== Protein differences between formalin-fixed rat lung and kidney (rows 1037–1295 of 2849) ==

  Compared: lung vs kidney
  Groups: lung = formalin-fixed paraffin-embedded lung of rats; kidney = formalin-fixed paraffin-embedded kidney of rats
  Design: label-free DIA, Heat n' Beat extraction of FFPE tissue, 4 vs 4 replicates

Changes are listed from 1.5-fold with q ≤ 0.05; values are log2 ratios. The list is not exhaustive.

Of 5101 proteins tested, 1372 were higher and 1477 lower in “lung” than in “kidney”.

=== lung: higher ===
  Loxl1 protein-lysine 6-oxidase [Q5FWS5]: +1.9, 4/4 agree
  Oxr1 Oxidation resistance protein 1 [Q4V8B0]: +1.9, 4/4 agree
  Daam1 Disheveled-associated activator of morphogenesis 1 [A0A8I6GM04]: +1.9, 4/4 agree
  Cdc42ep1 Cdc42 effector protein 1 [A1A5P0]: +1.9, 4/4 agree
  Sh3bgrl SH3 domain-binding glutamic acid-rich-like protein 1 [A0A8I6GHH3]: +1.9, 4/4 agree
  Rab27b Ras-related protein Rab-27B [Q99P74]: +1.8, 4/4 agree
  Entpd1 Ectonucleoside triphosphate diphosphohydrolase 1 [A0A8I6AVT5]: +1.8, 4/4 agree
  P20762 Ig gamma-2C chain C region: +1.8, 4/4 agree
  Adipoq [A0A0G2K845]: +1.8, 4/4 agree
  Ctsz Cathepsin Z [Q9R1T3]: +1.8, 4/4 agree
  Akap12 A-kinase anchor protein 12 [Q5QD51]: +1.8, 4/4 agree
  ENSRNOG00000069838 [M0RCL7]: +1.8, 4/4 agree
  Hpx Hemopexin [P20059]: +1.8, 4/4 agree
  Hps5 Hermansky-Pudlak syndrome 5 protein homolog [A0A0G2JWL2]: +1.8, 4/4 agree
  Ncald Neurocalcin-delta [Q5PQN0]: +1.8, 4/4 agree
  Lmo7 LIM domain 7 [A0A8I5ZR48]: +1.8, 4/4 agree
  Cdc42ep4 CDC42 effector protein 4 [B1WC33]: +1.8, 4/4 agree
  ENSRNOG00000067079 Ig-like domain-containing protein [A0A8I6AB22]: +1.8, 4/4 agree
  Phip Pleckstrin homology domain interacting protein [F1M3B3]: +1.8, 4/4 agree
  Usp32 Ubiquitin carboxyl-terminal hydrolase 32 [A0A8I6A5X2]: +1.8, 3/3 agree
  Alb Albumin [P02770]: +1.8, 4/4 agree
  Slc1a4 [Q76GL9]: +1.8, 4/4 agree
  Tmem43 Transmembrane protein 43 [Q5XIP9]: +1.8, 4/4 agree
  Anxa2 Annexin A2 [Q07936]: +1.8, 4/4 agree
  Fasn Fatty acid synthase [P12785]: +1.8, 4/4 agree
  Parp9 [A0A8I5Y6A7]: +1.8, 4/4 agree
  Tnxb Tenascin XB [A0A8I6AJ44]: +1.8, 4/4 agree
  Tpm2 [A0A8I5ZZ90]: +1.8, 4/4 agree
  Glipr2 Golgi-associated plant pathogenesis-related protein 1 [A0A8I5ZJ62]: +1.8, 4/4 agree
  Vamp4 Vesicle-associated membrane protein 4 [A0A096MJ99]: +1.8, 4/4 agree
  Plec Plectin [A0A0G2JY63]: +1.8, 4/4 agree
  G6pc1 [A0A8L2R069]: +1.8, 4/4 agree
  Gpld1 Phosphatidylinositol-glycan-specific phospholipase D [G3V8B1]: +1.8, 4/4 agree
  Prph Peripherin [A0A8I6AT59]: +1.8, 4/4 agree
  Maob Amine oxidase [flavin-containing] B [P19643]: +1.8, 4/4 agree
  Camk2a Calcium/calmodulin-dependent protein kinase II alpha [F1LZG4]: +1.8, 2/2 agree
  Mypn Myopalladin [A0A0G2K046]: +1.8, 4/4 agree
  Ten1 TEN1 subunit of CST complex [A0A0G2K213]: +1.8, 3/3 agree
  F11r Junctional adhesion molecule A [A0A8I6ALF6]: +1.8, 4/4 agree
  Mki67 Marker of proliferation Ki-67 [D4A0Y6]: +1.8, 4/4 agree
  Plcd1 [G3V9D1]: +1.8, 4/4 agree
  Prkg1 cGMP-dependent protein kinase [A0A8I6A9E8]: +1.8, 4/4 agree
  RT1-CE5 [A0A8J8YPS9]: +1.8, 4/4 agree
  Tnks1bp1 Tankyrase 1 binding protein 1 [D3ZF26]: +1.8, 4/4 agree
  P4ha2 procollagen-proline 4-dioxygenase [A0A8I6ACJ4]: +1.8, 4/4 agree
  Psmb8 Proteasome subunit beta type-8 [P28064]: +1.8, 4/4 agree
  RGD1309362 Similar to interferon-inducible GTPase [F7F0H6]: +1.8, 4/4 agree
  Nceh1 Neutral cholesterol ester hydrolase 1 [B2GV54]: +1.8, 4/4 agree
  Sh3bp1 SH3 domain-binding protein 1 [D3ZFJ3]: +1.8, 4/4 agree
  Abcc1 Multidrug resistance-associated protein 1 [Q8CG09]: +1.8, 4/4 agree
  Capn5 Calpain-5 [A0A0G2JYD8]: +1.8, 4/4 agree
  Arhgap27 Rho GTPase-activating protein 27 [Q6TLK4]: +1.8, 4/4 agree
  Kctd12 Potassium channel tetramerization domain containing 12 [A0A8I5Y7I2]: +1.8, 4/4 agree
  RT1-A2 [A0A8J8XB15]: +1.8, 4/4 agree
  Stat5b Signal transducer and activator of transcription [A0A0G2JSR4]: +1.8, 4/4 agree
  Ca4 Carbonic anhydrase 4 [P48284]: +1.8, 4/4 agree
  Clec2d11 C-type lectin domain family 2 member D11 [Q0H8B9]: +1.8, 4/4 agree
  Efhd2 EF-hand domain-containing protein D2 [Q4FZY0]: +1.8, 4/4 agree
  Serpina3n Serine protease inhibitor A3N [P09006]: +1.7, 4/4 agree
  Actg2 Actin, gamma-enteric smooth muscle [P63269]: +1.7, 4/4 agree
  Shank3 SH3 and multiple ankyrin repeat domains 3 [A0A0U1RRP5]: +1.7, 4/4 agree
  Camk2d Calcium/calmodulin-dependent protein kinase type II subunit delta [P15791]: +1.7, 4/4 agree
  P16391 RT1 class I histocompatibility antigen, AA alpha chain: +1.7, 4/4 agree
  Nucb2 Nucleobindin-2 [Q9JI85]: +1.7, 4/4 agree
  Naaa N-acylethanolamine-hydrolyzing acid amidase [Q5KTC7]: +1.7, 4/4 agree
  Tmod1 Tropomodulin-1 [P70567]: +1.7, 4/4 agree
  Itih3 Inter-alpha-trypsin inhibitor heavy chain H3 [A0A8I6GKX5]: +1.7, 4/4 agree
  Mylk Myosin light chain kinase, smooth muscle [D3ZFU9]: +1.7, 4/4 agree
  Ltbp1 Latent-transforming growth factor beta-binding protein 1 [Q00918]: +1.7, 4/4 agree
  Ccdc9b Coiled-coil domain containing 9B [A0A0G2JXY0]: +1.7, 4/4 agree
  Ly6c [A0A8I6ASR0]: +1.7, 4/4 agree
  Acsl5 Long-chain-fatty-acid--CoA ligase [A0A8I6AAN7]: +1.7, 4/4 agree
  Dock9 Dedicator of cytokinesis 9 [A0A0G2K2I6]: +1.7, 4/4 agree
  Tnik non-specific serine/threonine protein kinase [A0A0G2K490]: +1.7, 4/4 agree
  Lamb2 Laminin subunit beta-2 [P15800]: +1.7, 4/4 agree
  Rsu1 Ras suppressor protein 1 [D4A8F2]: +1.7, 4/4 agree
  Gpx7 Glutathione peroxidase [A0A8I6ARN0]: +1.7, 4/4 agree
  Ceacam1 Cell adhesion molecule CEACAM1 [P16573]: +1.7, 4/4 agree
  Usp6nl USP6 N-terminal-like protein [A0A8I6A486]: +1.7, 4/4 agree
  Macf1 Microtubule-actin cross-linking factor 1 [D3ZHV2]: +1.7, 4/4 agree
  Fblim1 Filamin-binding LIM protein 1 [A0A0G2K995]: +1.7, 4/4 agree
  Mlkl Mixed lineage kinase domain-like protein [A0A8I5ZV82]: +1.7, 4/4 agree
  Cdk4 Cyclin-dependent kinase 4 [P35426]: +1.7, 4/4 agree
  Ablim3 Actin binding LIM protein family, member 3 [A0A8I6A3Y2]: +1.7, 4/4 agree
  Lrp1 Prolow-density lipoprotein receptor-related protein 1 [G3V928]: +1.7, 4/4 agree
  Hmgcs2 Hydroxymethylglutaryl-CoA synthase, mitochondrial [P22791]: +1.7, 4/4 agree
  Pdlim7 PDZ and LIM domain 7 [A0A8I6AH90]: +1.7, 4/4 agree
  Plcb4 1-phosphatidylinositol 4,5-bisphosphate phosphodiesterase beta-4 [Q9QW07]: +1.7, 4/4 agree
  Mprip Myosin phosphatase Rho-interacting protein [G3V9F3]: +1.7, 4/4 agree
  Inpp5a Inositol polyphosphate-5-phosphatase A [D3ZZX1]: +1.7, 4/4 agree
  Slc44a1 Choline transporter-like protein 1 [Q8VII6]: +1.7, 4/4 agree
  Dcn Decorin [Q01129]: +1.7, 4/4 agree
  ENSRNOG00000065952 [A0A8I6ALW9]: +1.7, 4/4 agree
  Capn2 Calpain-2 catalytic subunit [Q07009]: +1.6, 4/4 agree
  Arap1 Arf-GAP with Rho-GAP domain, ANK repeat and PH domain-containing protein 1 [A0A8I6AQA1]: +1.6, 4/4 agree
  Palld Palladin, cytoskeletal associated protein [A0A8I5ZQM3]: +1.6, 4/4 agree
  Rcn1 Reticulocalbin-1 [D3ZUB0]: +1.6, 4/4 agree
  Nherf2 Na(+)/H(+) exchange regulatory cofactor NHE-RF [A0A8I5ZPM4]: +1.6, 4/4 agree
  Serpina4 [A0A8I5ZZZ2]: +1.6, 4/4 agree
  Dpysl3 Dihydropyrimidinase-related protein 3 [Q62952]: +1.6, 4/4 agree
  Lsp1 Lymphocyte-specific protein 1 [A0A8I5ZYW3]: +1.6, 4/4 agree
  Ndrg2 Protein NDRG2 [Q8VBU2]: +1.6, 4/4 agree
  ENSRNOG00000064086 [A0A8I6AQ74]: +1.6, 4/4 agree
  ENSRNOG00000066814 [A0A8I5Y9R1]: +1.6, 4/4 agree
  Akr1c9 3-alpha-hydroxysteroid dehydrogenase [P23457]: +1.6, 4/4 agree
  Rap2b Ras-related protein Rap-2b [P61227]: +1.6, 4/4 agree
  Plxna1 Plexin-A1 [A0A8I6AGW9]: +1.6, 4/4 agree
  Arhgap29 Rho GTPase-activating protein 29 [Q5PQJ5]: +1.6, 4/4 agree
  Fbxl20 [A0A0H2UI14]: +1.6, 4/4 agree
  H1f10 H1.10 linker histone [D3ZIX4]: +1.6, 4/4 agree
  Wipf1 WAS/WASL-interacting protein family member 1 [Q6IN36]: +1.6, 4/4 agree
  Celf2 CUGBP, Elav-like family member 2 [A0A8I5ZWV8]: +1.6, 4/4 agree
  Esyt1 Extended synaptotagmin-1 [A0A0G2JXJ7]: +1.6, 4/4 agree
  Bet1 BET1 homolog [Q62896]: +1.6, 4/4 agree
  Ikbip Inhibitor of nuclear factor kappa-B kinase-interacting protein [Q5EAJ6]: +1.6, 4/4 agree
  Acly ATP-citrate synthase [G3V888]: +1.6, 4/4 agree
  Cd47 Leukocyte surface antigen CD47 [P97829]: +1.6, 4/4 agree
  Cnn2 Calponin [D3ZRX9]: +1.6, 4/4 agree
  Tbl3 Transducin beta-like protein 3 [Q5U2W5]: +1.6, 3/3 agree
  Arhgef15 Rho guanine nucleotide exchange factor 15 [A0A0G2JTU0]: +1.6, 4/4 agree
  P01836 Ig kappa chain C region, A allele: +1.6, 4/4 agree
  Anxa6 Annexin [A0A8I5ZMD4]: +1.6, 4/4 agree
  F5 Coagulation factor V [A0A0G2K3W2]: +1.6, 4/4 agree
  Afap1l2 Actin filament-associated protein 1-like 2 [A0A8I5ZSJ9]: +1.6, 4/4 agree
  Vasp Vasodilator-stimulated phosphoprotein [F7EWC1]: +1.6, 4/4 agree
  Tns3 Tensin 3 [A0A8I5ZST1]: +1.6, 4/4 agree
  Aldh1a2 Retinal dehydrogenase 2 [Q63639]: +1.6, 4/4 agree
  Tuba8 Tubulin alpha-8 chain [Q6AY56]: +1.6, 4/4 agree
  Tigar Fructose-2,6-bisphosphatase TIGAR [A0A0G2K8S8]: +1.6, 4/4 agree
  Gsn Gelsolin [A0A8I6AJ14]: +1.6, 4/4 agree

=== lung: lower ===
  Rtn4ip1 [B2GUZ6]: -2.7, 4/4 agree
  Epb41l3 Erythrocyte membrane protein band 4.1-like 3 [A0A8I5ZZJ7]: -2.7, 4/4 agree
  Suclg2 Succinate--CoA ligase [GDP-forming] subunit beta, mitochondrial [F1LPV8]: -2.7, 4/4 agree
  Mtarc2 Mitochondrial amidoxime reducing component 2 [O88994]: -2.7, 4/4 agree
  Maip1 m-AAA protease-interacting protein 1, mitochondrial [Q6AY04]: -2.7, 2/2 agree
  Ak2 Adenylate kinase 2, mitochondrial [A0A0G2JSG6]: -2.7, 4/4 agree
  Hsd17b4 Peroxisomal multifunctional enzyme type 2 [P97852]: -2.6, 4/4 agree
  Ndufaf3 NADH dehydrogenase [ubiquinone] 1 alpha subcomplex assembly factor 3 [O08776]: -2.6, 2/2 agree
  Fmo3 Flavin-containing monooxygenase 3 [Q9EQ76]: -2.6, 4/4 agree
  Gsto1 Glutathione S-transferase omega-1 [Q9Z339]: -2.6, 4/4 agree
  Mpst 3-mercaptopyruvate sulfurtransferase [P97532]: -2.6, 4/4 agree
  Lyrm4 LYR motif containing 4 [D3ZYM7]: -2.6, 3/3 agree
  Mme Neprilysin [P07861]: -2.6, 4/4 agree
  Mrps22 Mitochondrial ribosomal protein S22 [Q0D2L2]: -2.6, 4/4 agree
  Gls Glutaminase kidney isoform, mitochondrial [P13264]: -2.6, 4/4 agree
  Atp5me ATP synthase F(0) complex subunit e, mitochondrial [P29419]: -2.6, 4/4 agree
  Mrps27 [A0A8I5ZNY6]: -2.6, 4/4 agree
  Mrps34 SplA/ryanodine receptor domain and SOCS box containing 3 [D4ABM5]: -2.6, 4/4 agree
  Mlycd Malonyl-CoA decarboxylase, mitochondrial [Q920F5]: -2.6, 4/4 agree
  Timm8b Mitochondrial import inner membrane translocase subunit Tim8 B [P62078]: -2.6, 3/3 agree
  Pls1 Plastin 1 [A0A0G2QC04]: -2.6, 4/4 agree
  Lrpap1 Alpha-2-macroglobulin receptor-associated protein [Q99068]: -2.6, 4/4 agree
  ENSRNOG00000065518 [A0A8I6ASH7]: -2.6, 4/4 agree
  Hexa Beta-hexosaminidase subunit alpha [Q641X3]: -2.6, 4/4 agree
  Hccs Holocytochrome c-type synthase [D3ZL85]: -2.6, 4/4 agree
  Crat Carnitine O-acetyltransferase [Q704S8]: -2.6, 4/4 agree
  Mrps16 [A0A8I5ZXC8]: -2.6, 4/4 agree
  Aco1 Aconitase 1 [A0A8I5ZLC2]: -2.6, 4/4 agree
  Mt-atp8 ATP synthase F(0) complex subunit 8 [P11608]: -2.6, 3/3 agree
  Ndufs4 NADH dehydrogenase [ubiquinone] iron-sulfur protein 4, mitochondrial [Q5XIF3]: -2.6, 4/4 agree
  Cat Catalase [P04762]: -2.6, 4/4 agree
  Ugt1a6 [Q6T5E9]: -2.6, 4/4 agree
  Slc25a11 Mitochondrial 2-oxoglutarate/malate carrier protein [G3V6H5]: -2.6, 4/4 agree
  Sco1 [G3V985]: -2.6, 3/3 agree
  Enpp3 Ectonucleotide pyrophosphatase/phosphodiesterase family member 3 [P97675]: -2.6, 4/4 agree
  Q642A4 UPF0598 protein C8orf82 homolog: -2.6, 4/4 agree
  Cyc1 Cytochrome c-1 [D3ZFQ8]: -2.5, 4/4 agree
  Idh3a Isocitrate dehydrogenase [NAD] subunit, mitochondrial [F1LNF7]: -2.5, 4/4 agree
  Cox7c Cytochrome c oxidase subunit 7C, mitochondrial [P80432]: -2.5, 4/4 agree
  Ddx25 ATP-dependent RNA helicase DDX25 [Q9QY16]: -2.5, 4/4 agree
  Ldhb L-lactate dehydrogenase B chain [P42123]: -2.5, 4/4 agree
  Kgd4 Alpha-ketoglutarate dehydrogenase subunit 4 [A0A8I5ZV77]: -2.5, 4/4 agree
  Cmc1 C-x(9)-C motif containing 1 [D3ZTN2]: -2.5, 4/4 agree
  Obscn Obscurin, cytoskeletal calmodulin and titin-interacting RhoGEF [A0A0G2JUP3]: -2.5, 4/4 agree
  Auh Methylglutaconyl-CoA hydratase, mitochondrial [F1LU71]: -2.5, 4/4 agree
  Akr1e2 1,5-anhydro-D-fructose reductase [Q5U1Y4]: -2.5, 4/4 agree
  Uqcrh Cytochrome b-c1 complex subunit 6, mitochondrial [Q5M9I5]: -2.5, 4/4 agree
  Dbt [A0A8I6A4P4]: -2.5, 4/4 agree
  Pnpt1 polyribonucleotide nucleotidyltransferase [A0A8I5ZRL9]: -2.5, 4/4 agree
  Pgpep1 Pyroglutamyl-peptidase 1 [Q76IC5]: -2.5, 4/4 agree
  Pdhx Dihydrolipoamide acetyltransferase component of pyruvate dehydrogenase complex [A0A0G2JZH8]: -2.5, 4/4 agree
  Mcee [A0A8I5YC26]: -2.5, 4/4 agree
  Got1 Aspartate aminotransferase, cytoplasmic [P13221]: -2.5, 4/4 agree
  Uqcrq Cytochrome b-c1 complex subunit 8 [Q7TQ16]: -2.5, 4/4 agree
  Cryab Alpha-crystallin B chain [P23928]: -2.5, 4/4 agree
  Tha1 Threonine aldolase 1 [A0A8I6GL69]: -2.5, 4/4 agree
  Mdh2 Malate dehydrogenase, mitochondrial [P04636]: -2.5, 4/4 agree
  Col18a1 Collagen alpha-1(XVIII) chain [A0A8I6GLR1]: -2.5, 4/4 agree
  Enpp5 Ectonucleotide pyrophosphatase/phosphodiesterase family member 5 [P84039]: -2.5, 3/3 agree
  Idh1 Isocitrate dehydrogenase [NADP] cytoplasmic [P41562]: -2.5, 4/4 agree
  Hint2 Histidine triad nucleotide binding protein 2 [D4AB01]: -2.5, 4/4 agree
  Cpne7 Copine-7 [H1UBN0]: -2.5, 2/2 agree
  Slc2a1 Solute carrier family 2, facilitated glucose transporter member 1 [P11167]: -2.5, 2/2 agree
  Tymp [A0A8I5ZWG1]: -2.5, 3/3 agree
  Mgll Monoglyceride lipase [Q8R431]: -2.5, 4/4 agree
  Dmgdh Dimethylglycine dehydrogenase, mitochondrial [Q63342]: -2.5, 2/2 agree
  Enpep Aminopeptidase [A0A0G2JTI8]: -2.4, 4/4 agree
  Dlat Dihydrolipoyllysine-residue acetyltransferase component of pyruvate dehydrogenase complex, mitochondrial [P08461]: -2.4, 4/4 agree
  Ivns1abp Influenza virus NS1A binding protein [A0A0G2QC03]: -2.4, 3/3 agree
  Atp5mf ATP synthase F(0) complex subunit f, mitochondrial [D3ZAF6]: -2.4, 4/4 agree
  Ndufb7 NADH dehydrogenase [ubiquinone] 1 beta subcomplex subunit 7 [D3ZLT1]: -2.4, 4/4 agree
  Wars2 tryptophan--tRNA ligase [F1M8H2]: -2.4, 4/4 agree
  Mrpl43 Large ribosomal subunit protein mL43 [D3ZXF8]: -2.4, 4/4 agree
  Ahcyl2 Adenosylhomocysteinase-like 2 [D3ZWL6]: -2.4, 4/4 agree
  Grpel1 GrpE protein homolog 1, mitochondrial [P97576]: -2.4, 4/4 agree
  Acsm5 Acyl-coenzyme A synthetase ACSM5, mitochondrial [Q6AYT9]: -2.4, 4/4 agree
  Nmnat3 [A0A8I5ZNV6]: -2.4, 2/2 agree
  Mrps21 Mitochondrial ribosomal protein S21 [B2RYT0]: -2.4, 4/4 agree
  Mrpl24 Large ribosomal subunit protein uL24m [Q66H47]: -2.4, 4/4 agree
  Sdhaf1 Succinate dehydrogenase assembly factor 1, mitochondrial [B0K036]: -2.4, 2/2 agree
  Zmat2 Zinc finger, matrin type 2 [A0A8I6AB48]: -2.4, 4/4 agree
  Aldh9a1 [A0A8I6AQJ5]: -2.4, 4/4 agree
  Gsto2 Glutathione S-transferase omega-2 [Q6AXV9]: -2.4, 4/4 agree
  Mthfs 5-formyltetrahydrofolate cyclo-ligase [A0A8I6AG23]: -2.4, 4/4 agree
  Mrpl46 Large ribosomal subunit protein mL46 [Q5RK00]: -2.4, 4/4 agree
  Acadl Long-chain specific acyl-CoA dehydrogenase, mitochondrial [P15650]: -2.4, 4/4 agree
  Atp6v1g1 V-type proton ATPase subunit G [A0A8I6B3N3]: -2.4, 4/4 agree
  Etfdh [A0A8I5Y801]: -2.4, 4/4 agree
  Mrpl34 Large ribosomal subunit protein bL34m [F7FGS0]: -2.4, 3/3 agree
  Atp6v1d V-type proton ATPase subunit D [Q6P503]: -2.4, 4/4 agree
  Neu1 Sialidase-1 [Q99PW3]: -2.4, 4/4 agree
  Tpi1 Triosephosphate isomerase [A0A8L2QAQ2]: -2.4, 4/4 agree
  Ndufs8 NADH dehydrogenase [ubiquinone] iron-sulfur protein 8, mitochondrial [A0A8I6AL00]: -2.4, 4/4 agree
  Timm21 Mitochondrial import inner membrane translocase subunit Tim21 [Q5U2X7]: -2.4, 3/3 agree
  Timm9 Mitochondrial import inner membrane translocase subunit Tim9 [Q9WV97]: -2.4, 4/4 agree
  Hadh Hydroxyacyl-coenzyme A dehydrogenase, mitochondrial [Q9WVK7]: -2.3, 4/4 agree
  Ccdc51 Mitochondrial potassium channel [Q5PPN7]: -2.3, 2/2 agree
  Atp6v1h [A0A8I5ZQ24]: -2.3, 4/4 agree
  Fn3k protein-ribulosamine 3-kinase [D3ZZU8]: -2.3, 4/4 agree
  Plpbp Pyridoxal phosphate homeostasis protein [D3ZCA0]: -2.3, 4/4 agree
  Mrpl14 Large ribosomal subunit protein uL14m [A0A8I5Y1W9]: -2.3, 4/4 agree
  Cyb5b Cytochrome b5 type B [P04166]: -2.3, 4/4 agree
  Msrb1 Methionine-R-sulfoxide reductase B1 [Q52KJ8]: -2.3, 2/2 agree
  Slco4c1 Solute carrier organic anion transporter family member [F1LRH8]: -2.3, 2/2 agree
  Pecr Peroxisomal trans-2-enoyl-CoA reductase [Q9WVK3]: -2.3, 4/4 agree
  Scpep1 Retinoid-inducible serine carboxypeptidase [Q920A6]: -2.3, 4/4 agree
  Mrps28 [A0A0G2K8L9]: -2.3, 4/4 agree
  Mrpl17 Large ribosomal subunit protein bL17m [Q6PDW6]: -2.3, 2/2 agree
  Samm50 Sorting and assembly machinery component 50 homolog [Q6AXV4]: -2.3, 4/4 agree
  Lrpprc Leucine-rich PPR motif-containing protein, mitochondrial [F1LM33]: -2.3, 4/4 agree
  Mrpl27 [A0A8I6ACN2]: -2.3, 2/2 agree
  Tmem256 Transmembrane protein 256 [F1LYI7]: -2.3, 4/4 agree
  Eci1 Enoyl-CoA delta isomerase 1, mitochondrial [P23965]: -2.3, 4/4 agree
  Ogdh 2-oxoglutarate dehydrogenase complex component E1 [Q5XI78]: -2.3, 4/4 agree
  Gpx3 Glutathione peroxidase 3 [P23764]: -2.3, 4/4 agree
  Dap3 Small ribosomal subunit protein mS29 [A0A8I6GLX9]: -2.3, 4/4 agree
  Lhpp Phospholysine phosphohistidine inorganic pyrophosphate phosphatase [Q5I0D5]: -2.3, 4/4 agree
  Acsl1 Long-chain-fatty-acid--CoA ligase 1 [P18163]: -2.3, 4/4 agree
  Tmx2 Thioredoxin-related transmembrane protein 2 [Q5XIK2]: -2.3, 4/4 agree
  Acadvl Very long-chain specific acyl-CoA dehydrogenase, mitochondrial [Q5M9H2]: -2.3, 4/4 agree
  Coa3 Cytochrome c oxidase assembly factor 3 [D3Z9I1]: -2.3, 4/4 agree
  Mecr Enoyl-[acyl-carrier-protein] reductase, mitochondrial [Q9Z311]: -2.3, 3/3 agree
  Mrps30 Mitochondrial ribosomal protein S30 [A0A8I6AUY4]: -2.3, 4/4 agree
  Mrpl4 Large ribosomal subunit protein uL4m [D4A131]: -2.3, 4/4 agree
  Tex264 [A0A8I5Y9A0]: -2.2, 4/4 agree
  Idh3g [A0A0G2K4Q0]: -2.2, 4/4 agree
  Atp6v1f V-type proton ATPase subunit F [P50408]: -2.2, 4/4 agree
  Dbi Acyl-CoA-binding protein [P11030]: -2.2, 4/4 agree
  Cndp2 Cytosolic non-specific dipeptidase [Q6Q0N1]: -2.2, 4/4 agree